## 2-Aminooctanoic acid

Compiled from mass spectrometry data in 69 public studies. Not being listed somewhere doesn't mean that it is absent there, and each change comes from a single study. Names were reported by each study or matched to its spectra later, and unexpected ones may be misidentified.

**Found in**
• blood plasma (Homo sapiens): 16 studies
• blood serum (Mus musculus): 7 studies
• blood serum (Homo sapiens): 6 studies
• blood plasma (Mus musculus): 4 studies
• urine (Homo sapiens): 3 studies
• cerebrospinal fluid (Homo sapiens): 2 studies
• blood plasma (Rattus norvegicus): 2 studies
• cultured cells (Saccharomyces cerevisiae): 2 studies
• head (Drosophila melanogaster): 1 study
• prostate (Homo sapiens): 1 study
• blood serum (Homo sapiens with Plasmodium falciparum): 1 study
• blood platelets (Homo sapiens): 1 study
• thyroid (Homo sapiens): 1 study
• feces (Homo sapiens): 1 study
• esophagus (Homo sapiens): 1 study
• red blood cells (Homo sapiens): 1 study
• HT-1080 cells (Homo sapiens): 1 study
• MIA PaCa-2 cells (Homo sapiens): 1 study
• vitreous humor (Homo sapiens): 1 study
• HEK293T cells (Homo sapiens): 1 study
• IMR-90 cells (Homo sapiens): 1 study
• A-498 cells (Homo sapiens): 1 study
• UMRC-2 cells (Homo sapiens): 1 study
• UMRC-6 cells (Homo sapiens): 1 study
• clear cell renal cell carcinoma (Homo sapiens): 1 study
• kidney (Homo sapiens): 1 study
• liver (Macaca fascicularis): 1 study
• hepatic portal vein serum (Macaca fascicularis): 1 study
• lung (Mus musculus): 1 study
• cecal contents (Mus musculus): 1 study
• blood plasma (Mus musculus with Plasmodium chabaudi): 1 study
• stress erythroid progenitors (Mus musculus): 1 study
• hematopoietic stem and progenitor cells (Mus musculus): 1 study
• liver (Mus musculus): 1 study
• CD8+ T cells (Mus musculus): 1 study
• heart (Mus musculus): 1 study
• feces (Mus musculus): 1 study
• cerebral cortex (Mus musculus): 1 study
• extensor digitorum longus muscle (Mus musculus): 1 study
• soleus muscle (Mus musculus): 1 study
• infected red blood cells (Plasmodium falciparum with Homo sapiens): 1 study
• liver (Rattus norvegicus): 1 study
• cultured cells (Synechococcus elongatus): 1 study

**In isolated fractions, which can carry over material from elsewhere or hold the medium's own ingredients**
• cardiac fibroblasts, culture medium (Homo sapiens): 1 study

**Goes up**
• serum of adult male C57BL/6J mice | ozone vs air exposure, both on normal drinking water | 1.9x (n=8)
• serum of C57BL/6J mice bearing orthotopic PDAC tumors | metronidazole vs untreated | 2.1x (n=5)
• activated CD8+ T cells from mouse spleen and lymph nodes, cultured in vitro | GOT1 knockout vs wild type, in serine-replete medium | 1.6x (n=3)
• activated CD8+ T cells from mouse spleen and lymph nodes, cultured in vitro | GOT1 knockout vs wild type, in serine-free medium | 1.7x (n=3)
• met6 knockout Saccharomyces cerevisiae CEN.PK cells | 15 h methionine removal vs 0 h (methionine-supplemented) | 3.2x (n=3)
• human HCT-116 colorectal cancer cells, aqueous-phase metabolite extract | anoxia (0.1% O2) vs normoxia (21% O2) | 1.6x (n=10)
• human HCT-116 colorectal cancer cells, aqueous-phase metabolite extract | anoxia (0.1% O2) vs hypoxia (2% O2) | 2.4x (n=10)
• kidney cortex of male Sprague Dawley rats | moderate hyperglycemia (intensive insulin) vs severe hyperglycemia (standard insulin) in streptozotocin diabetes | 2x (n=12)
• lung tissue of adult male C57BL/6J mice | ozone vs air, both on control water | 2x (n=8)

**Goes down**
• blood plasma of obese adults vs blood plasma of lean adults without neuropathy | obesity without neuropathy vs lean controls | 1.9x (n=43)
• serum of children | Plasmodium falciparum malaria vs before infection | 1.6x (n=99)
• serum of adult male C57BL/6J mice | offspring high-fat diet vs control diet, mothers on control diet | 3x (n=7)
• serum of male C57BL/6 STAM-model mice at 7 weeks of age | STZ plus high-fat diet (STAM) vs control at 7 weeks of age | 4x (n=5)
• serum of male C57BL/6 STAM-model mice at 10 weeks of age | STZ plus high-fat diet (STAM) vs control at 10 weeks of age | 1.8x (n=5)
• serum of adult humans with gallstone disease vs serum of adult humans | gallstone disease with Liver-Gallbladder Damp-Heat syndrome vs healthy | 2.2x (n=28)
• feces of female C57BL/6J mice bearing subcutaneous tumors | grain-based chow vs low-fiber purified diet, both with anti-PD-1 | 3.3x (n=6)
• feces of female C57BL/6J mice bearing subcutaneous tumors | high-cellulose purified diet vs low-fiber purified diet, both with anti-PD-1 | 3x (n=6)
• feces of female C57BL/6J mice bearing subcutaneous tumors | high-cellulose purified diet with 1.9% inulin vs low-fiber purified diet, both with anti-PD-1 | 2.8x (n=6)
• feces of female C57BL/6J mice bearing subcutaneous tumors | high-cellulose purified diet with 8% inulin vs low-fiber purified diet, both with anti-PD-1 | 2.2x (n=6)
• human HEK293T cells | SDHB knockout vs wild type | 13x (n=6)
• human HEK293T cells | UQCRC1 knockout vs wild type | 8.8x (n=6)
• kidney cortex of male Sprague Dawley rats | severe hyperglycemia (streptozotocin diabetes, standard insulin) vs non-diabetic control | 2.2x (n=12)

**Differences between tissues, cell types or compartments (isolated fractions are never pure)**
• Mus musculus blood plasma | portal vein plasma vs cardiac plasma, both on chow diet | 1.6x lower (n=8)